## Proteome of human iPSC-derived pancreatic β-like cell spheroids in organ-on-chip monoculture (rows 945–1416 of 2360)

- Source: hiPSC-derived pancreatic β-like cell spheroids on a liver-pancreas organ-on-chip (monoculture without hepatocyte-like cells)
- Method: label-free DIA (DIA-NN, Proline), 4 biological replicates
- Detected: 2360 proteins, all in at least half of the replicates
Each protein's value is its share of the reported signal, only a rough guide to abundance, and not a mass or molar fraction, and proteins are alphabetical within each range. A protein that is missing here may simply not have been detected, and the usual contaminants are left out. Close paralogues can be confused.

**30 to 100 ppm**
- ABAT
- ABHD16A
- ABHD16B
- ACACA
- ACO1
- ACOT7
- ACOX1
- ACSL5
- ADAR
- AGFG1
- AGK
- AGPS
- AGR3
- AGT
- AIMP1
- AKR1B10
- ALDH3A2
- ALDH6A1
- ALG1
- ALG2
- ANGPTL3
- ANXA3
- AP3D1
- API5
- ARF6
- ARMT1
- ARPC5
- ARSA
- ASL
- ASNS
- ATP5MF
- ATXN10
- ATXN2L
- B2M
- B4GALT1
- BAX
- BCAM
- BLVRA
- BPHL
- BPNT2
- BTBD17
- BZW2
- C11orf54
- CA2
- CALB2
- CAMK2D
- CARS1
- CASP6
- CAST
- CBFB
- CBX3
- CBX5
- CCDC47
- CD109
- CD2AP
- CD63
- CDC37
- CDK5RAP3
- CDV3
- CFB
- CFI
- CHMP2A
- CHMP4B
- CHORDC1
- CLINT1
- CLPTM1L
- CNN2
- COL21A1
- COL5A2
- COL6A2
- COLEC10
- COLGALT1
- COMT
- COPS2
- COPS6
- CORO7
- CPPED1
- CPSF7
- CPT1A
- CRELD2
- CRKL
- CSNK1A1
- CSRP1
- CTBP1
- CTHRC1
- CTNNBL1
- CTSL
- CUL4A
- CYB5B
- CYFIP1
- CYFIP2
- CYP51A1
- DBT
- DCTN4
- DCXR
- DDX6
- DHCR24
- DHX30
- DNAJB1
- DNAJC11
- DNAJC8
- DNM1
- DNPEP
- DPM1
- DPYSL4
- DUSP3
- DYNC1LI1
- EBP
- ECI1
- EEF1E1
- EFHD2
- EHD1
- EHD3
- EIF1AY
- EIF2B4
- EIF4G3
- EIF5
- ELOB
- EMC7
- EMD
- EML4
- ENOPH1
- ENPP2
- EPHX2
- EPS8L2
- ERAP1
- ERLIN2
- ESYT2
- FAHD1
- FAM98B
- FKBP10
- FKBP9
- FNTA
- FUCA2
- GALK1
- GATM
- GBE1
- GBF1
- GCA
- GFM1
- GGCT
- GHRL
- GLRX3
- GM2A
- GMDS
- GMPPB
- GMPS
- GNA11
- GNAQ
- GNPDA2
- GORASP2
- GPD1
- GPS1
- GPX1
- GPX4
- GRHPR
- GRPEL1
- GRSF1
- GTF2I
- GUSB
- GYG1
- GYS1
- HEBP2
- HID1
- HK2
- HMGA1
- HMGCS2
- HPCAL1
- HSPA13
- HSPA4L
- HSPB1
- HTATIP2
- IARS2
- IDH3B
- IDH3G
- IGFBP7
- ILVBL
- IMPDH1
- IPO7
- IPO9
- IQGAP2
- IVD
- KHDRBS2
- KIF1A
- KLC2
- KPNA3
- KYAT3
- LAMA2
- LARP1
- LGALS3
- LIPA
- LZIC
- MAGED2
- MAIP1
- MAN2A1
- MANBA
- MAP2K1
- MAP2K2
- MAPK3
- MAVS
- ME2
- MESD
- MGAT2
- MLEC
- MOB1B
- MOSPD2
- MPST
- MRE11
- MRPL37
- MRPL58
- MRPS22
- MRPS23
- MSI2
- MT-CO2
- MTDH
- MTHFD1L
- MVP
- MYEF2
- MYG1
- NAA10
- NASP
- NCKAP1
- NCSTN
- NDUFA10
- NDUFA6
- NDUFB11
- NDUFB3
- NDUFS4
- NDUFS5
- NDUFS7
- NENF
- NEO1
- NID1
- NID2
- NIT2
- NME3
- NOP58
- NPLOC4
- NRAS
- NRP2
- NT5C3A
- NT5DC3
- NUP205
- OPA1
- OSBP
- OSTF1
- OTULINL
- OXCT1
- P4HA1
- P4HTM
- PACSIN2
- PAIP1
- PCCA
- PCCB
- PCNP
- PDCD10
- PDCD5
- PDHX
- PDIA5
- PDLIM5
- PDXDC1
- PEG10
- PEPD
- PFDN1
- PGLS
- PGM2
- PGM3
- PIN1
- PITHD1
- PITRM1
- PLA2G15
- PLIN3
- PLXDC2
- PLXNB2
- PON2
- PPP1R7
- PPP2R2A
- PRKACA
- PRKACB
- PRKRA
- PRMT5
- PRPSAP2
- PRRC1
- PSAP
- PSAT1
- PSMB4
- PTPRN
- PUF60
- PURA
- PXDN
- QNG1
- QPCT
- QPRT
- RAB25
- RAB33B
- RAB6A
- RABL6
- RAD23A
- RALA
- RALB
- RANBP6
- RBM47
- RCN2
- RDH11
- RNH1
- RSL1D1
- RTCA
- S100A11
- S100A8
- SACM1L
- SAE1
- SAFB
- SAFB2
- SAR1B
- SART3
- SDF2L1
- SDF4
- SDHA
- SEC13
- SEC16A
- SH3GLB2
- SHMT1
- SHTN1
- SIAE
- SLC18A1
- SLC25A11
- SLIRP
- SLK
- SMARCC2
- SMPDL3A
- SMS
- SNX12
- SNX5
- SNX9
- SOAT1
- SPP1
- SRC
- SRI
- SRM
- SRSF5
- SRSF9
- STK24
- STT3B
- STXBP2
- SUGT1
- SUOX
- SYT7
- TAGLN
- TCAF1
- TES
- TFAM
- TGFBR3
- THEM6
- TIGAR
- TIPRL
- TKFC
- TM9SF2
- TM9SF4
- TMED3
- TMED5
- TMED8
- TMEM109
- TMEM245
- TMPO
- TNC
- TNPO2
- TNXB
- TSG101
- TST
- TTLL12
- TWF1
- TWF2
- TXNL1
- UBA6
- UBAP2L
- UBE2I
- UBQLN1
- UBQLN2
- UBXN1
- UCHL3
- UFL1
- UPF1
- UQCR10
- UQCRB
- USP39
- VPS45
- VWA5A
- YES1

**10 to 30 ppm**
- ABCE1
- ACADS
- ACOT13
- ARFGAP3
- ARFGEF3
- BAG6
- BRI3BP
- CD99
- CKAP5
- CLIC4
- COL18A1
- COL9A1
- COPS5
- DAP3
- DCUN1D1
- DNAJA3
- DSG2
- EIF6
- EMC2
- EPS15L1
- FAM136A
- FBLL1
- FIS1
- FKBP8
- FNBP1L
- FSTL1
- GALM
- HLA-C
- HSD17B11
- IFIT5
- INA
- KHDRBS3
- LMF2
- LOX
- LYPLA2
- MAGT1
- MCCC2
- MDK
- MEAK7
- MVK
- MXRA7
- NAGLU
- NECAP1
- NNMT
- NUMA1
- PANK4
- PCDHGC3
- PDCD4
- PIR
- PMM2
- PMVK
- PPM1G
- PREB
- PRPS2
- PSPH
- PTPN1
- PYM1
- RCC1
- RHEB
- SCD
- SCPEP1
- SDF2
- SF3A3
- SF3B6
- SIL1
- SLC30A7
- SLC7A8
- SNRPA1
- SPRYD4
- SQSTM1
- SRP9
- SRSF10
- SSRP1
- STUB1
- THOP1
- TIAL1
- TIMM50
- TPMT
- TRIQK
- UBA3
- VPS26B
- VPS36
- WDR77
- ZNF207